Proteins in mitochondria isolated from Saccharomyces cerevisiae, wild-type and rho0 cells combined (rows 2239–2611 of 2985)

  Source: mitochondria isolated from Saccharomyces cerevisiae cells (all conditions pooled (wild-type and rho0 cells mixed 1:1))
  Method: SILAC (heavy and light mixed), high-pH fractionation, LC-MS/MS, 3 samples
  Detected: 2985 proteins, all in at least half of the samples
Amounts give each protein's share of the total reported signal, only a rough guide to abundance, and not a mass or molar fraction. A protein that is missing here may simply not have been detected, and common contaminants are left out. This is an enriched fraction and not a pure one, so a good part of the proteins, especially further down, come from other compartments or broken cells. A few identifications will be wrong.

Calcineurin subunit B (CNB1) [P25296]: 12 ppm; UBX domain-containing protein 1 (SHP1) [P34223]: 12 ppm; Sterol esterase 2 (YEH2) [Q07950]: 12 ppm; Protein NAM8 (NAM8) [Q00539]: 12 ppm; Inner membrane assembly complex subunit 22 (INA22) [P40576]: 12 ppm; Ubiquitin carboxyl-terminal hydrolase 16 (UBP16) [Q02863]: 12 ppm; t-SNARE affecting a late Golgi compartment protein 1 (TLG1) [Q03322]: 12 ppm; Tryptophan--tRNA ligase, cytoplasmic (WRS1) [Q12109]: 12 ppm; Aspartokinase (HOM3) [P10869]: 12 ppm; Condensin complex subunit 2 (BRN1) [P38170]: 12 ppm.
DNA replication fork-blocking protein FOB1 (FOB1) [O13329]: 12 ppm; Regulator of Ty1 transposition protein 103 (RTT103) [Q05543]: 12 ppm; Protein phosphatase 1 regulatory subunit SDS22 (SDS22) [P36047]: 12 ppm; Pre-mRNA-processing factor 19 (PRP19) [P32523]: 12 ppm; Ferric/cupric reductase transmembrane component 1 (FRE1) [P32791]: 12 ppm; Ran GTPase-activating protein 1 (RNA1) [P11745]: 12 ppm; Damage response protein 1 (DAP1) [Q12091]: 12 ppm; Conserved oligomeric Golgi complex subunit 3 (COG3) [P40094]: 12 ppm; MIOREX complex component 10 (MRX10) [Q05648]: 12 ppm; UBX domain-containing protein 6 (UBX6) [P47049]: 12 ppm.
Congo red hypersensitive protein 2 (UTR2) [P32623]: 12 ppm; Omega-amidase NIT3 (NIT3) [P49954]: 12 ppm, detected in 2 of 3; Trans-acting factor D (RAF1) [Q06891]: 12 ppm; Vacuolar protein sorting-associated protein 74 (VPS74) [Q06385]: 12 ppm; Ribose-phosphate pyrophosphokinase 4 (PRS4) [P38063]: 12 ppm; Calcium-binding protein NCS-1 (FRQ1) [Q06389]: 12 ppm; Proteasome subunit beta type-5 (PRE2) [P30656]: 12 ppm; Mitochondrial import protein 2 (MIM2) [Q3E798]: 12 ppm; Cell wall protein CWP1 (CWP1) [P28319]: 12 ppm; Uncharacterized protein YIL002W-A (YIL002W-A) [Q3E7Z5]: 12 ppm.
Histidine permease (HIP1) [P06775]: 12 ppm; Negative cofactor 2 complex subunit beta (NCB2) [Q92317]: 12 ppm; Serine/threonine-protein phosphatase 2A 56 kDa regulatory subunit delta isoform (RTS1) [P38903]: 12 ppm, detected in 2 of 3; BolA-like protein 1 (BOL1) [Q3E793]: 12 ppm; Sister chromatid cohesion protein 2 (SCC2) [Q04002]: 12 ppm; Adenylate cyclase (CYR1) [P08678]: 12 ppm; Protein SKG6 (SKG6) [P32900]: 12 ppm; Trafficking protein particle complex subunit BET3 (BET3) [P36149]: 12 ppm; Small ribosomal subunit protein uS10m (RSM10) [Q03201]: 12 ppm, detected in 2 of 3; Vacuolar protein sorting-associated protein 41 (VPS41) [P38959]: 12 ppm.
Large ribosomal subunit protein uL15m (MRPL10) [P36520]: 12 ppm; Mitochondrial 2-oxodicarboxylate carrier 1 (ODC1) [Q03028]: 12 ppm; Low-affinity Fe(2+) transport protein (FET4) [P40988]: 11 ppm; Anaphase-promoting complex subunit 1 (APC1) [P53886]: 11 ppm; Bud site selection protein RAX2 (RAX2) [Q12465]: 11 ppm, detected in 2 of 3; GTP-binding protein GTR2 (GTR2) [P53290]: 11 ppm; Protein NRD1 (NRD1) [P53617]: 11 ppm; Low-affinity phosphate transporter PHO90 (PHO90) [P39535]: 11 ppm; ADP-ribosylation factor-like protein 3 (ARL3) [Q02804]: 11 ppm; Transcription regulatory protein SNF12 (SNF12) [P53628]: 11 ppm.
Probable mannosyltransferase KTR7 (KTR7) [P40504]: 11 ppm; Myosin light chain 2 (MLC2) [Q06580]: 11 ppm; THO complex subunit HPR1 (HPR1) [P17629]: 11 ppm; Ran-specific GTPase-activating protein 1 (YRB1) [P41920]: 11 ppm; Autophagy-related protein 22 (ATG22) [P25568]: 11 ppm; Conserved oligomeric Golgi complex subunit 5 (COG5) [P53951]: 11 ppm; UBX domain-containing protein 3 (UBX3) [Q12229]: 11 ppm; GPN-loop GTPase 1 (NPA3) [P47122]: 11 ppm; Ribosome biogenesis protein TSR1 (TSR1) [Q07381]: 11 ppm; Bud emergence protein 1 (BEM1) [P29366]: 11 ppm.
Calcium-channel protein CCH1 (CCH1) [P50077]: 11 ppm; Structural maintenance of chromosomes protein 6 (SMC6) [Q12749]: 11 ppm; L-asparaginase 1 (ASP1) [P38986]: 11 ppm; Small ribosomal subunit protein bS18m (RSM18) [P40033]: 11 ppm; Protein INO2 (INO2) [P26798]: 11 ppm; NAD-capped RNA hydrolase NPY1 (NPY1) [P53164]: 11 ppm, detected in 2 of 3; Phospholipid-transporting ATPase accessory subunit CDC50 (CDC50) [P25656]: 11 ppm; Transcription initiation factor TFIID subunit 8 (TAF8) [Q03750]: 11 ppm; Vacuolar protein sorting-associated protein 30 (VPS30) [Q02948]: 11 ppm, detected in 2 of 3; RQC trigger complex subunit CUE3 (CUE3) [P53137]: 11 ppm.
Bud site selection protein 20 (BUD20) [Q08004]: 11 ppm, detected in 2 of 3; Proteasome subunit beta type-4 (PRE1) [P22141]: 11 ppm; Serine/threonine-protein kinase KIN3 (KIN3) [P22209]: 11 ppm; Shuttling pre-60S factor ECM1 (ECM1) [P39715]: 11 ppm; Phosphatidylinositol N-acetylglucosaminyltransferase subunit GPI15 (GPI15) [P53961]: 11 ppm; Protein SAN1 (SAN1) [P22470]: 11 ppm; Trafficking protein particle complex subunit 33 (TRS33) [Q99394]: 11 ppm; Protein RCR1 (RCR1) [P38212]: 11 ppm; Large ribosomal subunit protein eL36A (RPL36A) [P05745]: 11 ppm; Translation initiation factor eIF2B subunit beta (GCD7) [P32502]: 11 ppm.
ELMO family protein LMO1 (LMO1) [Q07799]: 11 ppm; Small nuclear ribonucleoprotein F (SMX3) [P54999]: 11 ppm; Peroxisomal membrane protein PEX29 (PEX29) [Q03370]: 11 ppm; Protein STE12 (STE12) [P13574]: 11 ppm, detected in 2 of 3; Casein kinase II subunit beta' (CKB2) [P38930]: 11 ppm; Elongator complex protein 2 (ELP2) [P42935]: 11 ppm; Dual specificity protein kinase YAK1 (YAK1) [P14680]: 11 ppm; Monopolin complex subunit LRS4 (LRS4) [Q04087]: 11 ppm; Chromatin structure-remodeling complex subunit RSC1 (RSC1) [P53236]: 11 ppm, detected in 2 of 3; RQC trigger complex subunit RQT4 (RQT4) [P36119]: 11 ppm, detected in 2 of 3.
Origin recognition complex subunit 6 (ORC6) [P38826]: 11 ppm; MIOREX complex component 3 (MRX3) [P38172]: 11 ppm; HMG2-induced ER-remodeling protein 1 (HER1) [Q12276]: 11 ppm; AP-2 complex subunit beta (APL1) [P27351]: 11 ppm; Pre-mRNA-splicing factor SNU114 (SNU114) [P36048]: 11 ppm, detected in 2 of 3; Flavin prenyltransferase PAD1, mitochondrial (PAD1) [P33751]: 10 ppm, detected in 2 of 3; Uncharacterized membrane protein YGR016W (YGR016W) [P53209]: 10 ppm; Phenylalanine--tRNA ligase beta subunit (FRS1) [P15624]: 10 ppm; Transcriptional regulatory protein SDS3 (SDS3) [P40505]: 10 ppm; rRNA-processing protein FCF1 (FCF1) [Q05498]: 10 ppm.
Alpha-factor-transporting ATPase (STE6) [P12866]: 10 ppm; Protein ECM3 (ECM3) [Q99252]: 10 ppm; Glutamyl-tRNA(Gln) amidotransferase subunit A, mitochondrial (HER2) [Q03557]: 10 ppm; ATP-dependent RNA helicase FAL1 (FAL1) [Q12099]: 10 ppm; Mediator of RNA polymerase II transcription subunit 20 (SRB2) [P34162]: 10 ppm, detected in 2 of 3; Uncharacterized glycosyl hydrolase YBR056W (YBR056W) [P38081]: 10 ppm; Transcription regulatory protein SNF6 (SNF6) [P18888]: 10 ppm; Uncharacterized plasma membrane protein YNL194C (YNL194C) [P40169]: 10 ppm, detected in 2 of 3; Bud site selection protein 7 (BUD7) [Q08754]: 10 ppm, detected in 2 of 3; Uncharacterized transporter SLY41 (SLY41) [P22215]: 10 ppm.
Phosphate system positive regulatory protein PHO81 (PHO81) [P17442]: 10 ppm; Arginine--tRNA ligase, mitochondrial (MSR1) [P38714]: 10 ppm; Superkiller protein 3 (SKI3) [P17883]: 10 ppm; Kinetochore protein NUF2 (NUF2) [P33895]: 10 ppm; Methylenetetrahydrofolate reductase 2 (MET13) [P53128]: 10 ppm; 2-hydroxyacyl-CoA lyase (PXP1) [P39994]: 10 ppm, detected in 2 of 3; Regulatory protein SWI6 (SWI6) [P09959]: 10 ppm; Ino eighty subunit 3 (IES3) [Q12345]: 9.9 ppm; Uncharacterized membrane protein YLR326W (YLR326W) [Q06170]: 9.9 ppm; Serine/threonine-protein kinase STE20 (STE20) [Q03497]: 9.9 ppm.
ER degradation-enhancing alpha-mannosidase-like protein 1 (MNL1) [P38888]: 9.9 ppm; Ribosome maturation protein SDO1 (SDO1) [Q07953]: 9.8 ppm; Uncharacterized protein YKL018C-A (YKL018C-A) [Q3E7A7]: 9.8 ppm, detected in 2 of 3; Cytochrome b mRNA maturase bI3 (BI3/COB/BI2/…) [Q9ZZW7]: 9.8 ppm, detected in 2 of 3; Zinc finger protein RME1 (RME1) [P32338]: 9.8 ppm; N-terminal acetyltransferase B complex subunit MDM20 (MDM20) [Q12387]: 9.8 ppm; AP-1 accessory protein LAA1 (LAA1) [P39526]: 9.8 ppm; Transcriptional regulatory protein SAP30 (SAP30) [P38429]: 9.8 ppm; Monopolar spindle protein 2 (MPS2) [P53159]: 9.8 ppm; AP-1 complex subunit beta-1 (APL2) [P36000]: 9.7 ppm.
Fructose-2,6-bisphosphatase (FBP26) [P32604]: 9.7 ppm; Autophagy-related protein 19 (ATG19) [P35193]: 9.7 ppm; Transcription factor SPN1 (SPN1) [Q06505]: 9.7 ppm; NADPH-dependent alpha-keto amide reductase (YDL124W) [Q07551]: 9.7 ppm, detected in 2 of 3; Probable transporter MCH1 (MCH1) [Q07376]: 9.7 ppm; SAGA complex subunit SGF73 (SGF73) [P53165]: 9.7 ppm; Bifunctional purine biosynthesis protein ADE16 (ADE16) [P54113]: 9.7 ppm; Transcription initiation factor TFIID subunit 11 (TAF11) [Q04226]: 9.6 ppm; GID complex subunit 1 (VID30) [P53076]: 9.6 ppm; Histone-lysine N-methyltransferase, H3 lysine-36 specific (SET2) [P46995]: 9.6 ppm.
Negative regulator of sporulation MDS3 (MDS3) [P53094]: 9.5 ppm; Vacuolar protein-sorting-associated protein 24 (VPS24) [P36095]: 9.5 ppm; Chromatin assembly factor 1 subunit B (CAC2) [Q04199]: 9.5 ppm, detected in 2 of 3; UPF0357 protein YCL012C (YCL012C) [Q8J0M4]: 9.5 ppm; Dolichyl-phosphate-mannose--protein mannosyltransferase 5 (PMT5) [P52867]: 9.5 ppm; Chitin synthase export chaperone (CHS7) [P38843]: 9.5 ppm; RNA polymerase I termination factor (NSI1) [Q12457]: 9.5 ppm; Protein SNA3 (SNA3) [P14359]: 9.5 ppm; Protein AST2 (AST2) [P39945]: 9.4 ppm; Bud site selection protein 27 (BUD27) [P43573]: 9.4 ppm.
Endoribonuclease YSH1 (YSH1) [Q06224]: 9.4 ppm; DUB-associated factor 1 (DUF1) [Q99247]: 9.4 ppm; Serine/threonine-protein kinase DBF20 (DBF20) [P32328]: 9.3 ppm; GTP-binding protein RHO4 (RHO4) [Q00246]: 9.3 ppm, detected in 2 of 3; Non-histone protein 10 (NHP10) [Q03435]: 9.3 ppm; SAGA complex subunit SUS1 (SUS1) [Q6WNK7]: 9.3 ppm, detected in 2 of 3; Mitochondrial DnaJ homolog 2 (MDJ2) [P42834]: 9.3 ppm, detected in 2 of 3; Helicase SWR1 (SWR1) [Q05471]: 9.2 ppm; 4-aminobutyrate aminotransferase (UGA1) [P17649]: 9.2 ppm; Osmosensing histidine protein kinase SLN1 (SLN1) [P39928]: 9.2 ppm, detected in 2 of 3.
Uncharacterized protein YHR078W (YHR078W) [P38799]: 9.2 ppm; Condensin complex subunit 3 (YCG1) [Q06680]: 9.2 ppm; J protein JJJ1 (JJJ1) [P53863]: 9.2 ppm; Deoxyhypusine synthase (DYS1) [P38791]: 9.2 ppm; Required for respiratory growth protein 9, mitochondrial (RRG9) [P40156]: 9.2 ppm; Carbamoyl phosphate synthase arginine-specific large chain (CPA2) [P03965]: 9.2 ppm; Glutamyl-tRNA(Gln) amidotransferase subunit B, mitochondrial (PET112) [P33893]: 9.1 ppm; Transmembrane 9 superfamily member 3 (TMN3) [P40071]: 9.1 ppm; Guanine nucleotide exchange factor subunit RGP1 (RGP1) [P16664]: 9.1 ppm, detected in 2 of 3; Protein HIR2 (HIR2) [P32480]: 9 ppm.
Iron-sulfur assembly protein 2 (ISA2) [Q12425]: 9 ppm, detected in 2 of 3; U2 small nuclear ribonucleoprotein A' (LEA1) [Q08963]: 8.9 ppm, detected in 2 of 3; BEM1-interacting protein 2 (BOI2) [P39969]: 8.9 ppm, detected in 2 of 3; Thymidylate synthase (CDC21) [P06785]: 8.9 ppm; Pre-mRNA-splicing helicase BRR2 (BRR2) [P32639]: 8.9 ppm; DNA-directed RNA polymerase III subunit RPC9 (RPC17) [P47076]: 8.9 ppm; Vacuolar morphogenesis protein 6 (VAM6) [Q07468]: 8.8 ppm, detected in 2 of 3; Protein TRI1 (TRI1) [Q05024]: 8.8 ppm; Elongator complex protein 4 (ELP4) [Q02884]: 8.8 ppm; Lethal(2) giant larvae protein homolog SRO7 (SRO7) [Q12038]: 8.8 ppm.
SAGA complex subunit SPT8 (SPT8) [P38915]: 8.8 ppm; Protein ZRG17 (ZRG17) [P53735]: 8.8 ppm; Glutamate decarboxylase (GAD1) [Q04792]: 8.7 ppm; General transcription and DNA repair factor IIH helicase/translocase subunit XPB/SSL2 (SSL2) [Q00578]: 8.7 ppm; THO complex subunit 2 (THO2) [P53552]: 8.7 ppm; Enhancer of translation termination 1 (ETT1) [Q08421]: 8.7 ppm; Transcriptional regulatory protein PHO23 (PHO23) [P50947]: 8.7 ppm; Elongator complex protein 5 (IKI1) [P38874]: 8.7 ppm; UDP-N-acetylglucosamine transferase subunit ALG14 (ALG14) [P38242]: 8.7 ppm, detected in 2 of 3; Divalent cation/proton antiporter GDT1 (GDT1) [P38301]: 8.7 ppm, detected in 2 of 3.
Polyol phosphate phosphatase PYP1 (PYP1) [P53981]: 8.7 ppm, detected in 2 of 3; Suppressor of lethality of KEX2 GAS1 double null mutant protein 1 (SKG1) [P36169]: 8.6 ppm; Altered inheritance of mitochondria protein 11 (AIM11) [P87275]: 8.6 ppm; Vacuolar protein sorting-associated protein 54 (VPS54) [Q12071]: 8.6 ppm; THO complex subunit MFT1 (MFT1) [P33441]: 8.6 ppm; tRNA-splicing endonuclease subunit SEN2 (SEN2) [P16658]: 8.6 ppm; Uncharacterized protein YBR255C-A (YBR255C-A) [Q3E776]: 8.6 ppm; Nonsense-mediated mRNA decay protein 3 (UPF3) [P48412]: 8.6 ppm; Ubiquitin carboxyl-terminal hydrolase 6 (UBP6) [P43593]: 8.5 ppm; Protein HGH1 (HGH1) [P48362]: 8.5 ppm, detected in 2 of 3.
Cyclin-dependent protein kinase PHO85 (PHO85) [P17157]: 8.5 ppm, detected in 2 of 3; Topoisomerase 1-associated factor 2 (TOF2) [Q02208]: 8.5 ppm; F(1)-ATPase inhibitor STF1, mitochondrial (STF1) [P01098]: 8.5 ppm; Vacuolar cation-chloride cotransporter 1 (VHC1) [P38329]: 8.5 ppm; Protein FMP32, mitochondrial (FMP32) [P43557]: 8.5 ppm; Weak acid resistance protein 1 (WAR1) [Q03631]: 8.5 ppm; Cytochrome c oxidase assembly protein COX19 (COX19) [Q3E731]: 8.4 ppm; Uncharacterized protein SLP1 (SLP1) [Q12232]: 8.4 ppm; Large subunit GTPase 1 (LSG1) [P53145]: 8.4 ppm; Transcription factor MBP1 (MBP1) [P39678]: 8.4 ppm.
Replication factor A protein 2 (RFA2) [P26754]: 8.4 ppm; Cleavage factor two protein 2 (CFT2) [Q12102]: 8.4 ppm; Vacuolar protein sorting-associated protein 27 (VPS27) [P40343]: 8.4 ppm; Protein AF-9 homolog (YAF9) [P53930]: 8.4 ppm; Histone transcription regulator 3 (HIR3) [P47171]: 8.4 ppm; RNA polymerase II subunit A C-terminal domain phosphatase SSU72 (SSU72) [P53538]: 8.4 ppm; Protein SRL2 (SRL2) [Q12020]: 8.4 ppm, detected in 2 of 3; Mitochondrial distribution and morphology protein 12 (MDM12) [Q92328]: 8.3 ppm; Protein FMP16, mitochondrial (FMP16) [Q12497]: 8.3 ppm; NAD-dependent histone deacetylase SIR2 (SIR2) [P06700]: 8.3 ppm.
Protein PET100, mitochondrial (PET100) [P38958]: 8.3 ppm, detected in 2 of 3; Uncharacterized protein YGR122W (YGR122W) [P53272]: 8.3 ppm; Cytoplasmic export protein 1 (CEX1) [Q12453]: 8.3 ppm; Bromodomain-containing factor 2 (BDF2) [Q07442]: 8.3 ppm; MIOREX complex component 1 (MRX1) [P40050]: 8.3 ppm, detected in 2 of 3; RNA annealing protein YRA2 (YRA2) [P36036]: 8.2 ppm; Transcription factor tau 55 kDa subunit (TFC7) [Q12415]: 8.2 ppm; Glutathione hydrolase proenzyme (ECM38) [Q05902]: 8.2 ppm; Sporulation-specific protein SPO7 (SPO7) [P18410]: 8.2 ppm, detected in 2 of 3; Clathrin coat assembly protein AP180A (YAP1801) [P38856]: 8.2 ppm.
Heme-responsive zinc finger transcription factor HAP1 (HAP1) [P0CE41]: 8.2 ppm; Trimethylguanosine synthase (TGS1) [Q12052]: 8.1 ppm; Phosphopantothenoylcysteine decarboxylase subunit VHS3 (VHS3) [Q08438]: 8.1 ppm; Homoserine kinase (THR1) [P17423]: 8.1 ppm, detected in 2 of 3; Factor arrest protein 10 (FAR10) [Q06001]: 8.1 ppm; SAGA complex subunit NGG1 (NGG1) [P32494]: 8.1 ppm; GTP-binding protein GTR1 (GTR1) [Q00582]: 8.1 ppm; Cell wall synthesis protein KRE9 (KRE9) [P39005]: 8.1 ppm, detected in 2 of 3; Ubiquitin carboxyl-terminal hydrolase 15 (UBP15) [P50101]: 8.1 ppm; Peroxisomal 2,4-dienoyl-CoA reductase SPS19 [(3E)-enoyl-CoA-producing] (SPS19) [P32573]: 8.1 ppm.
Putative pterin-4-alpha-carbinolamine dehydratase (YHL018W) [P38744]: 8.1 ppm, detected in 2 of 3; tRNA (adenine(58)-N(1))-methyltransferase non-catalytic subunit TRM6 (GCD10) [P41814]: 8.1 ppm; Verprolin (VRP1) [P37370]: 8 ppm; Origin recognition complex subunit 3 (ORC3) [P54790]: 8 ppm; Oligopeptide transporter 1 (OPT1) [P40897]: 8 ppm, detected in 2 of 3; Recyclin-1 (RCY1) [P39531]: 8 ppm; PX domain-containing protein LEC1 (LEC1) [Q06839]: 8 ppm; Protein DOA1 (DOA1) [P36037]: 8 ppm; Cytochrome c oxidase assembly protein COX14 (COX14) [P39103]: 7.9 ppm; Ribonuclease Z (TRZ1) [P36159]: 7.9 ppm.
Transcription factor PDR1 (PDR1) [P12383]: 7.9 ppm; Phosphatase DCR2 (DCR2) [Q05924]: 7.9 ppm; Ubiquitin carboxyl-terminal hydrolase 10 (UBP10) [P53874]: 7.9 ppm; GTPase-activating protein BEM3 (BEM3) [P32873]: 7.9 ppm, detected in 2 of 3; HDA1 complex subunit 3 (HDA3) [Q06623]: 7.9 ppm, detected in 2 of 3; Ubiquitin-activating enzyme E1 1 (UBA1) [P22515]: 7.9 ppm; Peroxisomal ATPase PEX1 (PEX1) [P24004]: 7.9 ppm; Inosine-5'-monophosphate dehydrogenase 4 (IMD4) [P50094]: 7.9 ppm, detected in 2 of 3; Pre-mRNA-splicing factor 8 (PRP8) [P33334]: 7.9 ppm; Probable serine/threonine-protein kinase IKS1 (IKS1) [P47042]: 7.9 ppm.
Mediator of RNA polymerase II transcription subunit 8 (MED8) [P38304]: 7.9 ppm; General transcription and DNA repair factor IIH subunit TFB2 (TFB2) [Q02939]: 7.9 ppm, detected in 2 of 3; Protein THP3 (THP3) [Q12049]: 7.8 ppm, detected in 2 of 3; Origin recognition complex subunit 2 (ORC2) [P32833]: 7.8 ppm; Uncharacterized protein YDL183C (YDL183C) [P48569]: 7.8 ppm, detected in 2 of 3; Spindle pole component BBP1 (BBP1) [Q12365]: 7.8 ppm; Vacuolar protein sorting-associated protein 17 (VPS17) [P32913]: 7.8 ppm; Uncharacterized transcriptional regulatory protein YLL054C (YLL054C) [Q12244]: 7.8 ppm; DNA ligase 1 (CDC9) [P04819]: 7.8 ppm, detected in 2 of 3; Protein DIA1 (DIA1) [P54005]: 7.8 ppm.
Mitotic check point protein BUB2 (BUB2) [P26448]: 7.7 ppm; Exosome complex component CSL4 (CSL4) [P53859]: 7.7 ppm, detected in 2 of 3; E3 ubiquitin-protein ligase TOM1 (TOM1) [Q03280]: 7.7 ppm; Small ribosomal subunit protein uS14m (MRP2) [P10663]: 7.7 ppm; Urea amidolyase (DUR1,2) [P32528]: 7.7 ppm; Protein IBD2 (IBD2) [P53892]: 7.7 ppm; NADPH-dependent aldose reductase GRE3 (GRE3) [P38715]: 7.7 ppm; Peroxisome assembly protein 12 (PEX12) [Q04370]: 7.7 ppm; Hypoxanthine-guanine phosphoribosyltransferase (HPT1) [Q04178]: 7.7 ppm; U1 small nuclear ribonucleoprotein component SNU71 (SNU71) [P53207]: 7.6 ppm.
Degradation in the endoplasmic reticulum protein 1 (DER1) [P38307]: 7.6 ppm; mRNA transport factor GFD1 (GFD1) [Q04839]: 7.6 ppm; CCR4-NOT transcriptional complex subunit CAF120 (CAF120) [P53836]: 7.6 ppm, detected in 2 of 3; Exportin-1 (CRM1) [P30822]: 7.6 ppm; Vacuolar amino acid transporter 4 (AVT4) [P50944]: 7.6 ppm; Protein RCR2 (RCR2) [Q03446]: 7.6 ppm; Protease B inhibitors 2 and 1 (PBI2) [P01095]: 7.5 ppm; Condensin complex subunit 1 (YCS4) [Q06156]: 7.5 ppm; RING-box protein HRT1 (HRT1) [Q08273]: 7.5 ppm; Peptidyl-prolyl cis-trans isomerase B (CPR2) [P23285]: 7.5 ppm.
Probable secreted beta-glucosidase SUN4 (SUN4) [P53616]: 7.5 ppm, detected in 2 of 3; Ubiquitin-conjugating enzyme E2-21 kDa (PEX4) [P29340]: 7.5 ppm; [PSI+] inducibility protein 3 (PIN3) [Q06449]: 7.4 ppm; Oligoribonuclease, mitochondrial (REX2) [P54964]: 7.4 ppm; Proteasome component ECM29 (ECM29) [P38737]: 7.4 ppm; GTPase-activating protein GYP2 (MDR1) [P53258]: 7.4 ppm; RNA polymerase II transcription factor B subunit 3 (TFB3) [Q03290]: 7.4 ppm; Thiamine transporter THI72 (THI72/THI7/NRT1) [Q08579]: 7.4 ppm; Protein transport protein SFT1 (SFT1) [P43682]: 7.4 ppm, detected in 2 of 3; Golgi apyrase (YND1) [P40009]: 7.4 ppm.
Mediator of RNA polymerase II transcription subunit 2 (MED2) [Q12124]: 7.4 ppm; Anaphase-promoting complex subunit CDC16 (CDC16) [P09798]: 7.3 ppm; Beta-glucan synthesis-associated protein SKN1 (SKN1) [P33336]: 7.3 ppm; Protein interacting with Hsp90 1 (PIH1) [P38768]: 7.3 ppm; Hydroxyacylglutathione hydrolase, mitochondrial (GLO4) [Q12320]: 7.3 ppm, detected in 2 of 3; Exosome complex component RRP43 (RRP43) [P25359]: 7.3 ppm; Mediator of RNA polymerase II transcription subunit 3 (PGD1) [P40356]: 7.3 ppm; General transcription and DNA repair factor IIH subunit TFB6 (TFB6) [Q08816]: 7.3 ppm; SAGA complex subunit HFI1 (HFI1) [Q12060]: 7.2 ppm; Nonsense-mediated mRNA decay protein 2 (NMD2) [P38798]: 7.2 ppm.
Mediator of RNA polymerase II transcription subunit 1 (MED1) [Q12321]: 7.2 ppm; Rab guanine nucleotide exchange factor SEC2 (SEC2) [P17065]: 7.2 ppm; Nuclear polyadenylated RNA-binding protein NAB2 (NAB2) [P32505]: 7.2 ppm, detected in 2 of 3; Vacuolar import and degradation protein 22 (VID22) [Q05934]: 7.1 ppm; Uncharacterized protein YLR283W, mitochondrial (YLR283W) [Q05867]: 7.1 ppm; Family of serine hydrolases 1 (FSH1) [P38777]: 7 ppm; Poly(A) RNA polymerase protein 2 (PAP2) [P53632]: 7 ppm; Negative growth regulatory protein NGR1 (NGR1) [P32831]: 7 ppm; DNA-directed RNA polymerase III subunit RPC6 (RPC34) [P32910]: 7 ppm; Amidophosphoribosyltransferase (ADE4) [P04046]: 7 ppm.
Anaphase-promoting complex subunit CDC23 (CDC23) [P16522]: 7 ppm; Serine/threonine-protein phosphatase T (PPT1) [P53043]: 7 ppm; Protein adenylyltransferase SelO, mitochondrial (FMP40) [Q08968]: 6.9 ppm; Autophagy-related protein 40 (ATG40) [Q99325]: 6.8 ppm; Phosphatidylinositol 4,5-bisphosphate-binding protein SLM2 (SLM2) [P53955]: 6.8 ppm, detected in 2 of 3; Kinetochore-associated protein NNF1 (NNF1) [P47149]: 6.8 ppm; Transcription factor VHR1 (VHR1) [P40522]: 6.8 ppm; Adenylosuccinate synthetase (ADE12) [P80210]: 6.8 ppm; SAGA complex subunit SPT7 (SPT7) [P35177]: 6.8 ppm; Tubulin-specific chaperone A (RBL2) [P48606]: 6.8 ppm.
Endoplasmic reticulum membrane protein 65 (EMP65) [P40085]: 6.7 ppm; RNA-binding protein PIN4 (PIN4) [P34217]: 6.7 ppm; Antiviral helicase SKI2 (SKI2) [P35207]: 6.7 ppm; Mitogen-activated protein kinase KSS1 (KSS1) [P14681]: 6.7 ppm; Stress response protein NST1 (NST1) [P53935]: 6.7 ppm, detected in 2 of 3; Protein SQS1 (SQS1) [P53866]: 6.6 ppm, detected in 2 of 3; Mediator of RNA polymerase II transcription subunit 4 (MED4) [Q12343]: 6.6 ppm; E3 ubiquitin-protein ligase BRE1 (BRE1) [Q07457]: 6.6 ppm; DNA polymerase epsilon subunit B (DPB2) [P24482]: 6.6 ppm; DNA-directed RNA polymerase III subunit RPC7 (RPC31) [P17890]: 6.6 ppm, detected in 2 of 3.
ARF guanine-nucleotide exchange factor 1 (GEA1) [P47102]: 6.6 ppm; Peroxisomal biogenesis factor 2 (PEX2) [P32800]: 6.6 ppm; 3',5'-cyclic-nucleotide phosphodiesterase 2 (PDE2) [P06776]: 6.6 ppm; Regulatory protein SWI4 (SWI4) [P25302]: 6.6 ppm; Membrane-anchored lipid-binding protein LAM4 (LAM4) [P38800]: 6.5 ppm; Rho-type GTPase-activating protein 1 (RGA1) [P39083]: 6.5 ppm; Large ribosomal subunit protein bL28m (MRPL24) [P36525]: 6.5 ppm; Protein HOL1 (HOL1) [P53389]: 6.4 ppm; Thiosulfate sulfurtransferase TUM1 (TUM1) [Q08686]: 6.4 ppm; Transcriptional regulator MET31 (MET31) [Q03081]: 6.4 ppm.
Kinesin-related protein SMY1 (SMY1) [P32364]: 6.4 ppm, detected in 2 of 3; Mitochondrial membrane protein FMP33 (FMP33) [P46998]: 6.4 ppm; Zinc finger protein MSN2 (MSN2) [P33748]: 6.4 ppm; Probable serine/threonine-protein kinase HSL1 (HSL1) [P34244]: 6.4 ppm; Protein ROD1 (ROD1) [Q02805]: 6.4 ppm; General transcription and DNA repair factor IIH subunit SSL1 (SSL1) [Q04673]: 6.3 ppm, detected in 2 of 3; Transcriptional activator/repressor GIS1 (GIS1) [Q03833]: 6.3 ppm, detected in 2 of 3; Nucleus export protein BRL1 (BRL1) [P38770]: 6.3 ppm; Hydroxymethylglutaryl-CoA synthase (ERG13) [P54839]: 6.3 ppm; Alcohol O-acetyltransferase 1 (ATF1) [P40353]: 6.3 ppm.
26S proteasome regulatory subunit 6B homolog (RPT3) [P33298]: 6.3 ppm; Protein phosphatase 2C homolog 3 (PTC3) [P34221]: 6.3 ppm; U2 snRNP component HSH155 (HSH155) [P49955]: 6.3 ppm; Protoheme IX farnesyltransferase, mitochondrial (COX10) [P21592]: 6.3 ppm, detected in 2 of 3; Trafficking protein particle complex II-specific subunit 120 (TRS120) [Q04183]: 6.3 ppm; Probable GTPase-activating protein GYL1 (GYL1) [Q04322]: 6.3 ppm; Glycerophosphocholine phosphodiesterase GDE1 (GDE1) [Q02979]: 6.3 ppm, detected in 2 of 3; Kinetochore protein SPC24 (SPC24) [Q04477]: 6.2 ppm; Uncharacterized protein YJL132W (YJL132W) [P47014]: 6.2 ppm; Uncharacterized peptidase YFR006W (YFR006W) [P43590]: 6.2 ppm.
tRNA(His) guanylyltransferase (THG1) [P53215]: 6.2 ppm, detected in 2 of 3; Transcription elongation factor SPT4 (SPT4) [P32914]: 6.2 ppm; DNA-directed RNA polymerase II subunit RPB3 (RPB3) [P16370]: 6.2 ppm.